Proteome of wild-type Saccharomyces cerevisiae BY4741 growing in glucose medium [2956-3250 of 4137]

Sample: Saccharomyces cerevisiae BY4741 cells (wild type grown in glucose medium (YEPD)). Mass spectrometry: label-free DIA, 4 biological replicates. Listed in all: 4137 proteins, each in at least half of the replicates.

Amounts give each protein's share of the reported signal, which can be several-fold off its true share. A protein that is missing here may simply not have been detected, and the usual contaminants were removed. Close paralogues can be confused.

| Gene | Protein | Abundance (ppm) |
| --- | --- | --- |
| OSH3 | Oxysterol-binding protein homolog 3 | 7.7 |
| TOR2 | Serine/threonine-protein kinase TOR2 | 7.7 |
| BUD32 | EKC/KEOPS complex subunit BUD32 | 7.6 |
| ECM31 | 3-methyl-2-oxobutanoate hydroxymethyltransferase | 7.6 |
| RAD18 | Postreplication repair E3 ubiquitin-protein ligase RAD18 | 7.6 |
| OMA1 | Mitochondrial metalloendopeptidase OMA1 | 7.6 |
| HCS1 | DNA polymerase alpha-associated DNA helicase A | 7.6 |
| YPR089W | Dilute domain-containing protein YPR089W | 7.6 |
| APS2 | AP-2 complex subunit sigma | 7.6 |
| SNU56 | 56 kDa U1 small nuclear ribonucleoprotein component | 7.6 |
| DUN1 | DNA damage response protein kinase DUN1 | 7.6 |
| SCM3 | Protein SCM3 | 7.6 |
| YBR225W | Uncharacterized protein YBR225W | 7.5 |
| YLR326W | Uncharacterized membrane protein YLR326W | 7.5 |
| TMN3 | Transmembrane 9 superfamily member 3 | 7.5 |
| SOK1 | Protein SOK1 | 7.5 |
| STE18 | Guanine nucleotide-binding protein subunit gamma | 7.5 |
| ALT2 | Inactive alanine aminotransferase | 7.5 |
| EXO70 | Exocyst complex component EXO70 | 7.5 |
| PRM8 | Pheromone-regulated membrane protein 8 | 7.5 |
| SNM1 | Ribonuclease MRP protein subunit SNM1 | 7.5 |
| STP1 | Transcription factor STP1 | 7.5 |
| SCC4 | MAU2 chromatid cohesion factor homolog | 7.5 |
| PMT5 | Dolichyl-phosphate-mannose--protein mannosyltransferase 5 | 7.4 |
| PER33 | Pore and endoplasmic reticulum protein of 33 kDa | 7.4 |
| VNX1 | Low affinity vacuolar monovalent cation/H(+) antiporter | 7.4 |
| PPN2 | Zinc-dependent endopolyphosphatase | 7.4 |
| NYV1 | Vacuolar v-SNARE NYV1 | 7.4 |
| SKN1 | Beta-glucan synthesis-associated protein SKN1 | 7.4 |
| ATG18 | Autophagy-related protein 18 | 7.4 |
| COQ3 | Ubiquinone biosynthesis O-methyltransferase, mitochondrial | 7.4 |
| MGA2 | Protein MGA2 | 7.4 |
| MKC7 | Aspartic proteinase MKC7 | 7.4 |
| VPS45 | Vacuolar protein sorting-associated protein 45 | 7.4 |
| SPC1 | Signal peptidase complex subunit 1 | 7.4 |
| JLP2 | Protein JLP2 | 7.4 |
| NAM8 | Protein NAM8 | 7.4 |
| PBP2 | PAB1-binding protein 2 | 7.4 |
| KKQ8 | Probable serine/threonine-protein kinase KKQ8 | 7.4 |
| OXA1 | Mitochondrial inner membrane protein OXA1 | 7.3 |
| GZF3 | Protein GZF3 | 7.3 |
| YKL100C | Probable intramembrane protease YKL100C | 7.3 |
| LAA1 | AP-1 accessory protein LAA1 | 7.3 |
| AHC2 | ADA histone acetyltransferase complex component 2 | 7.3 |
| MNR2 | Manganese resistance protein MNR2 | 7.3 |
| DBP1 | ATP-dependent RNA helicase DBP1 | 7.3 |
| IES1 | Ino eighty subunit 1 | 7.3 |
| POP7 | Ribonucleases P/MRP protein subunit POP7 | 7.3 |
| NTE1 | Lysophospholipase NTE1 | 7.2 |
| CWC2 | Pre-mRNA-splicing factor CWC2 | 7.2 |
| NSL1 | Kinetochore-associated protein NSL1 | 7.2 |
| APP1 | Phosphatidate phosphatase APP1 | 7.2 |
| DUF1 | DUB-associated factor 1 | 7.2 |
| COG4 | Conserved oligomeric Golgi complex subunit 4 | 7.2 |
| GDB1 | Glycogen debranching enzyme | 7.2 |
| RIB2 | Bifunctional protein RIB2 | 7.2 |
| UFO1 | Ubiquitin ligase complex F-box protein UFO1 | 7.2 |
| YCL012C | UPF0357 protein YCL012C | 7.2 |
| ACE2 | Metallothionein expression activator | 7.2 |
| MHT1 | Homocysteine S-methyltransferase 1 | 7.2 |
| RFM1 | Repression factor of MSEs protein 1 | 7.2 |
| YSH1 | Endoribonuclease YSH1 | 7.2 |
| ARK1 | Actin-regulating kinase 1 | 7.2 |
| OCH1 | Initiation-specific alpha-1,6-mannosyltransferase | 7.1 |
| YSC83 | UPF0744 protein YSC83 | 7.1 |
| COX19 | Cytochrome c oxidase assembly protein COX19 | 7.1 |
| ENV9 | Probable oxidoreductase ENV9 | 7.1 |
| YGR111W | Uncharacterized protein YGR111W | 7.1 |
| VPS25 | Vacuolar protein-sorting-associated protein 25 | 7.1 |
| SNA3 | Protein SNA3 | 7.1 |
| SCD5 | Protein SCD5 | 7.1 |
| SPC2 | Signal peptidase complex subunit 2 | 7.1 |
| IST1 | Vacuolar protein sorting-associated protein IST1 | 7.1 |
| INP54 | Phosphatidylinositol 4,5-bisphosphate 5-phosphatase INP54 | 7.1 |
| ALK2 | Serine/threonine-protein kinase Haspin homolog ALK2 | 7.1 |
| APT2 | Adenine phosphoribosyltransferase 2 | 7.1 |
| PEP8 | Carboxypeptidase Y-deficient protein 8 | 7.1 |
| MVP1 | Sorting nexin MVP1 | 7.1 |
| YBR230W-A | Uncharacterized protein YBR230W-A | 7.1 |
| MRPS9 | Small ribosomal subunit protein uS9m | 7 |
| EGH1 | Ergosteryl-beta-glucosidase | 7 |
| GDH2 | NAD-specific glutamate dehydrogenase | 7 |
| CIK1 | Spindle pole body-associated protein CIK1 | 7 |
| JSN1 | Protein JSN1 | 7 |
| NMD2 | Nonsense-mediated mRNA decay protein 2 | 7 |
| YJR107C-A | Uncharacterized protein YJR107C-A | 7 |
| BCK1 | Serine/threonine-protein kinase BCK1/SLK1/SSP31 | 7 |
| TRA1 | SAGA complex/NuA4 acetyltransferase complex subunit TRA1 | 7 |
| CYR1 | Adenylate cyclase | 7 |
| YKL075C | Uncharacterized protein YKL075C | 6.9 |
| BFA1 | Mitotic check point protein BFA1 | 6.9 |
| YOR238W | Uncharacterized protein YOR238W | 6.9 |
| PRR1 | Serine/threonine-protein kinase PRR1 | 6.9 |
| PHA2 | Probable prephenate dehydratase | 6.9 |
| STF2 | ATPase-stabilizing factor 15 kDa protein | 6.9 |
| MRE11 | Double-strand break repair protein MRE11 | 6.9 |
| SED4 | Putative guanine nucleotide-exchange factor SED4 | 6.9 |
| UAF30 | Upstream activation factor subunit UAF30 | 6.9 |
| YMR122W-A | Uncharacterized endoplasmic reticulum membrane protein YMR122W-A | 6.9 |
| ARG8 | Acetylornithine aminotransferase, mitochondrial | 6.9 |
| AGP1 | General amino acid permease AGP1 | 6.8 |
| SMC4 | Structural maintenance of chromosomes protein 4 | 6.8 |
| HAP5 | Transcriptional activator HAP5 | 6.8 |
| GIS1 | Transcriptional activator/repressor GIS1 | 6.8 |
| MIT1 | Transcriptional regulator MIT1 | 6.8 |
| SNF2 | Transcription regulatory protein SNF2 | 6.8 |
| MOG1 | Nuclear import protein MOG1 | 6.8 |
| SLH1 | RQC trigger complex helicase SLH1 | 6.8 |
| ALG8 | Dolichyl pyrophosphate Glc1Man9GlcNAc2 alpha-1,3-glucosyltransferase | 6.8 |
| MCD4 | GPI ethanolamine phosphate transferase 1 | 6.8 |
| CLP1 | mRNA cleavage and polyadenylation factor CLP1 | 6.8 |
| ARA2 | D-arabinose 1-dehydrogenase | 6.8 |
| NIS1 | Protein NIS1 | 6.8 |
| KIP1 | Kinesin-like protein KIP1 | 6.7 |
| RSA1 | Ribosome assembly 1 protein | 6.7 |
| SEN54 | tRNA-splicing endonuclease subunit SEN54 | 6.7 |
| VPS64 | Vacuolar protein sorting-associated protein 64 | 6.7 |
| COQ11 | MIOREX complex component 2 | 6.7 |
| CPR4 | Peptidyl-prolyl cis-trans isomerase CPR4 | 6.7 |
| CST26 | 2-acyl-1-lysophosphatidylinositol acyltransferase | 6.7 |
| NDL1 | Nuclear distribution protein nudE homolog 1 | 6.7 |
| YPL247C | WD repeat-containing protein YPL247C | 6.6 |
| RAM1 | Protein farnesyltransferase subunit beta | 6.6 |
| COS1 | Protein COS1 | 6.6 |
| UFD4 | Ubiquitin fusion degradation protein 4 | 6.6 |
| SLN1 | Osmosensing histidine protein kinase SLN1 | 6.6 |
| QCR10 | Cytochrome b-c1 complex subunit 10, mitochondrial | 6.6 |
| FIN1 | Filament protein FIN1 | 6.6 |
| MCT1 | Malonyl CoA-acyl carrier protein transacylase, mitochondrial | 6.6 |
| SYC1 | Protein SYC1 | 6.6 |
| AST2 | Protein AST2 | 6.6 |
| SWI1 | SWI/SNF chromatin-remodeling complex subunit SWI1 | 6.6 |
| CSS1 | Secreted protein CSS1 | 6.6 |
| KIP2 | Kinesin-like protein KIP2 | 6.6 |
| YJL016W | Uncharacterized protein YJL016W | 6.6 |
| NIT2 | Deaminated glutathione amidase | 6.6 |
| PTC1 | Protein phosphatase 2C homolog 1 | 6.5 |
| FLC1 | Flavin carrier protein 1 | 6.5 |
| YDR286C | Glutaredoxin-like protein YDR286C | 6.5 |
| AVT3 | Vacuolar amino acid transporter 3 | 6.5 |
| CEM1 | 3-oxoacyl-[acyl-carrier-protein] synthase homolog | 6.5 |
| KEX2 | Kexin | 6.5 |
| PEX22 | Peroxisome assembly protein 22 | 6.5 |
| IKS1 | Probable serine/threonine-protein kinase IKS1 | 6.5 |
| HRD3 | ERAD-associated E3 ubiquitin-protein ligase component HRD3 | 6.5 |
| YGR201C | Putative elongation factor 1 gamma homolog | 6.5 |
| MOB2 | CBK1 kinase activator protein MOB2 | 6.5 |
| RAD50 | DNA repair protein RAD50 | 6.5 |
| ECM22 | Sterol regulatory element-binding protein ECM22 | 6.4 |
| LDB7 | Chromatin structure-remodeling complex protein RSC14 | 6.4 |
| IRC6 | Increased recombination centers protein 6 | 6.4 |
| ATG29 | Autophagy-related protein 29 | 6.4 |
| SNU66 | 66 kDa U4/U6.U5 small nuclear ribonucleoprotein component | 6.4 |
| HER1 | HMG2-induced ER-remodeling protein 1 | 6.4 |
| TGL4 | Triacylglycerol lipase 4 | 6.4 |
| PAN3 | PAN2-PAN3 deadenylation complex subunit PAN3 | 6.4 |
| FCP1 | RNA polymerase II subunit A C-terminal domain phosphatase | 6.4 |
| YMR209C | Uncharacterized protein YMR209C | 6.4 |
| SEC28 | Coatomer subunit epsilon | 6.4 |
| PHO87 | Inorganic phosphate transporter PHO87 | 6.4 |
| CFT1 | Protein CFT1 | 6.4 |
| YGR021W | Probable transcriptional regulatory protein HAH1 | 6.4 |
| YER137C | Uncharacterized protein YEL137C | 6.4 |
| RBD2 | Rhomboid-type serine protease 2 | 6.4 |
| YHL018W | Putative pterin-4-alpha-carbinolamine dehydratase | 6.3 |
| VSB1 | Vacuolar basic amino acid transporter VSB1 | 6.3 |
| RTC5 | Restriction of telomere capping protein 5 | 6.3 |
| GCG1 | Glutathione-specific gamma-glutamylcyclotransferase | 6.3 |
| ANY1 | Scramblase ANY1 | 6.3 |
| DIA4 | Serine--tRNA ligase, mitochondrial | 6.3 |
| MRPL16 | Large ribosomal subunit protein uL16m | 6.3 |
| RSM22 | Ribosome assembly protein RSM22, mitochondrial | 6.3 |
| AME1 | Inner kinetochore subunit AME1 | 6.3 |
| PAN2 | PAN2-PAN3 deadenylation complex catalytic subunit PAN2 | 6.3 |
| MGM1 | Dynamin-like GTPase MGM1, mitochondrial | 6.3 |
| RAD7 | DNA repair protein RAD7 | 6.3 |
| SHE4 | SWI5-dependent HO expression protein 4 | 6.3 |
| SIC1 | Protein SIC1 | 6.3 |
| LST8 | Target of rapamycin complex subunit LST8 | 6.3 |
| SPC24 | Kinetochore protein SPC24 | 6.2 |
| NUR1 | Nuclear rim protein 1 | 6.2 |
| MMS1 | E3 ubiquitin-protein ligase linker protein MMS1 | 6.2 |
| INA22 | Inner membrane assembly complex subunit 22 | 6.2 |
| SEC15 | Exocyst complex component SEC15 | 6.2 |
| TRS85 | Trafficking protein particle complex III-specific subunit 85 | 6.2 |
| PZF1 | Transcription factor IIIA | 6.2 |
| ATM1 | Iron-sulfur clusters transporter ATM1, mitochondrial | 6.2 |
| SIR3 | Regulatory protein SIR3 | 6.2 |
| GSY1 | Glycogen [starch] synthase isoform 1 | 6.1 |
| MRX9 | MIOREX complex component 9 | 6.1 |
| YGR042W | Uncharacterized protein YGR042W | 6.1 |
| RTT101 | Cullin-8 | 6.1 |
| YGR237C | Uncharacterized protein YGR237C | 6.1 |
| SCO2 | Protein SCO2, mitochondrial | 6.1 |
| SEC8 | Exocyst complex component SEC8 | 6.1 |
| INM2 | Inositol monophosphatase 2 | 6.1 |
| TPK2 | cAMP-dependent protein kinase type 2 | 6.1 |
| YHR045W | Putative uncharacterized protein YHR045W | 6.1 |
| NUD1 | Protein NUD1 | 6 |
| YPL077C | Uncharacterized protein YPL077C | 6 |
| TFB2 | General transcription and DNA repair factor IIH subunit TFB2 | 6 |
| GPI11 | Glycosylphosphatidylinositol anchor biosynthesis protein 11 | 6 |
| ALG12 | Dol-P-Man:Man(7)GlcNAc(2)-PP-Dol alpha-1,6-mannosyltransferase | 6 |
| MDM10 | Mitochondrial distribution and morphology protein 10 | 6 |
| CDD1 | Cytidine deaminase | 6 |
| KCC4 | Probable serine/threonine-protein kinase KCC4 | 6 |
| STE11 | Serine/threonine-protein kinase STE11 | 6 |
| ZIM17 | Mitochondrial protein import protein ZIM17 | 6 |
| BUD4 | Bud site selection protein 4 | 6 |
| ISY1 | Pre-mRNA-splicing factor ISY1 | 6 |
| TAF2 | Transcription initiation factor TFIID subunit 2 | 6 |
| AIM14 | Probable metalloreductase AIM14 | 6 |
| TRS33 | Trafficking protein particle complex subunit 33 | 6 |
| SAT4 | Serine/threonine-protein kinase HAL4/SAT4 | 5.9 |
| GAT1 | Transcriptional regulatory protein GAT1 | 5.9 |
| SAW1 | Single-strand annealing weakened protein 1 | 5.9 |
| SIR4 | Regulatory protein SIR4 | 5.9 |
| UMP1 | Proteasome maturation factor UMP1 | 5.9 |
| UBP12 | Ubiquitin carboxyl-terminal hydrolase 12 | 5.9 |
| PDS5 | Sister chromatid cohesion protein PDS5 | 5.9 |
| YAF9 | Protein AF-9 homolog | 5.9 |
| APC11 | Anaphase-promoting complex subunit 11 | 5.9 |
| YGR250C | Uncharacterized RNA-binding protein YGR250C | 5.9 |
| EFM3 | Protein-lysine N-methyltransferase EFM3 | 5.9 |
| THI6 | Thiamine biosynthetic bifunctional enzyme | 5.9 |
| PAM17 | Presequence translocated-associated motor subunit PAM17, mitochondrial | 5.9 |
| TY2B-LR2 | Transposon Ty2-LR2 Gag-Pol polyprotein | 5.9 |
| ZRT3 | Zinc-regulated transporter 3 | 5.9 |
| ISA2 | Iron-sulfur assembly protein 2 | 5.8 |
| APC9 | Anaphase-promoting complex subunit 9 | 5.8 |
| YPT10 | GTP-binding protein YPT10 | 5.8 |
| TAD3 | tRNA-specific adenosine deaminase subunit TAD3 | 5.8 |
| CAF4 | CCR4-associated factor 4 | 5.8 |
| AIM23 | Altered inheritance of mitochondria protein 23, mitochondrial | 5.8 |
| TGL1 | Sterol esterase TGL1 | 5.8 |
| VPS16 | Vacuolar protein sorting-associated protein 16 | 5.8 |
| SSU72 | RNA polymerase II subunit A C-terminal domain phosphatase SSU72 | 5.8 |
| BBP1 | Spindle pole component BBP1 | 5.8 |
| CAT2 | Carnitine O-acetyltransferase, mitochondrial | 5.8 |
| YBL081W | Uncharacterized protein YBL081W | 5.8 |
| CFD1 | Cytosolic Fe-S cluster assembly factor CFD1 | 5.8 |
| RTK1 | Probable serine/threonine-protein kinase RTK1 | 5.7 |
| HOS4 | Protein HOS4 | 5.7 |
| DMA1/DMA2 | E3 ubiquitin-protein ligase DMA1 | 5.7 |
| HDA2 | HDA1 complex subunit 2 | 5.7 |
| STP3 | Zinc finger protein STP3 | 5.7 |
| DIG2 | Down-regulator of invasive growth 2 | 5.7 |
| ORC2 | Origin recognition complex subunit 2 | 5.7 |
| SWC5 | SWR1-complex protein 5 | 5.7 |
| DUS4 | tRNA-dihydrouridine(20a/20b) synthase [NAD(P)+] | 5.7 |
| MET31 | Transcriptional regulator MET31 | 5.7 |
| SHE1 | Mitotic spindle-associated protein SHE1 | 5.7 |
| PMT7 | Probable dolichyl-phosphate-mannose--protein mannosyltransferase 7 | 5.7 |
| COX7 | Cytochrome c oxidase subunit 7, mitochondrial | 5.7 |
| YIL077C | PUP1 protein homolog | 5.7 |
| YOR304C-A | Uncharacterized protein YOR304C-A | 5.6 |
| ERP4 | Protein ERP4 | 5.6 |
| EAF1 | Chromatin modification-related protein EAF1 | 5.6 |
| YPL108W | Uncharacterized protein YPL108W | 5.6 |
| PSK2 | Serine/threonine-protein kinase PSK2 | 5.6 |
| CWP1 | Cell wall protein CWP1 | 5.6 |
| RQC1 | Ribosome quality control complex subunit 1 | 5.6 |
| YFR018C | Uncharacterized protein YFR018C | 5.6 |
| LOT5 | Protein LOT5 | 5.6 |
| MTC2 | Maintenance of telomere capping protein 2 | 5.6 |
| YNG2 | Chromatin modification-related protein YNG2 | 5.6 |
| RGP1 | Guanine nucleotide exchange factor subunit RGP1 | 5.6 |
| IRR1 | Cohesin subunit SCC3 | 5.6 |
| CYK3 | Cytokinesis protein 3 | 5.6 |
| SIP2 | SNF1 protein kinase subunit beta-2 | 5.6 |
| YPQ1 | Vacuolar lysine transporter YPQ1 | 5.6 |
| GIC2 | GTPase-interacting component 2 | 5.5 |
| SEC5 | Exocyst complex component SEC5 | 5.5 |
| TOF2 | Topoisomerase 1-associated factor 2 | 5.5 |
| MED1 | Mediator of RNA polymerase II transcription subunit 1 | 5.5 |
| MIF2 | Inner kinetochore subunit MIF2 | 5.5 |
| YPK9 | Vacuolar cation-transporting ATPase YPK9 | 5.5 |
| THI80 | Thiamine pyrophosphokinase | 5.5 |
| MIC27 | MICOS complex subunit MIC27 | 5.5 |
| RKM4 | Ribosomal lysine N-methyltransferase 4 | 5.5 |
| MTC4 | Maintenance of telomere capping protein 4 | 5.5 |
| RAD14 | DNA repair protein RAD14 | 5.5 |
| MRPL17 | Large ribosomal subunit protein mL46 | 5.5 |
| SBE22 | Protein SBE22 | 5.5 |
| RHB1 | GTP-binding protein RHB1 | 5.5 |
| PDR1 | Transcription factor PDR1 | 5.4 |
| SPP1 | COMPASS component SPP1 | 5.4 |
| YBR137W | UPF0303 protein YBR137W | 5.4 |
| DRN1 | CWF19-like protein DRN1 | 5.4 |
| GIS4 | Protein GIS4 | 5.4 |
| KOG1 | Target of rapamycin complex 1 subunit KOG1 | 5.4 |
| MDS3 | Negative regulator of sporulation MDS3 | 5.4 |
| TPO1 | Polyamine transporter 1 | 5.4 |
| SIN4 | Mediator of RNA polymerase II transcription subunit 16 | 5.4 |
| ESA1 | Histone acetyltransferase ESA1 | 5.4 |